**Caenorhabditis elegans Transforming acid coiled-coil-containing protein 1 (tac-1)**

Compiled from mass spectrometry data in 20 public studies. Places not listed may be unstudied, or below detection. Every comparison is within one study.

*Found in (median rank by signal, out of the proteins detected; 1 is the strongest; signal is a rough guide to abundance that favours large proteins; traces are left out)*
• whole organism  rank 1300 of 4100 (6 studies, 830 to 3200)
• young adult  rank 1500 of 5200 (2 studies, 990 to 2000)
• whole animal  rank 1700 of 5200 (2 studies, 1300 to 2100)
• embryo  rank 1200 of 1900 (1 study)
• L4 larva  rank 2200 of 6000 (1 study)
• gonad  rank 1800 of 2700 (1 study)
• whole body  rank 2500 of 5200 (6 studies, 1700 to 3500)

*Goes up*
• adult day 10 vs adult day 1 [single whole adult Caenorhabditis elegans worms]: 2.1-fold (n=10)
• adult day 10 vs adult day 5 [single whole adult Caenorhabditis elegans worms]: 1.7-fold (n=10)
• day 5 vs day 1 of adulthood, wild type [whole adult C. elegans worms]: 2-fold (n=4)
• vhl-1(ok161) mutant vs wild type [young adult Caenorhabditis elegans worms]: 2.3-fold (n=3)

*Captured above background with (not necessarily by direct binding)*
• GCN-1 pull-down vs N2 control [GFP-Trap pull-downs from Caenorhabditis elegans]: quantified only in GCN-1 IP (n=3)

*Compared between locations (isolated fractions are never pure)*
• gonad vs intestine, tissue pooled from five worms [Caenorhabditis elegans]: 9-fold higher (n=4)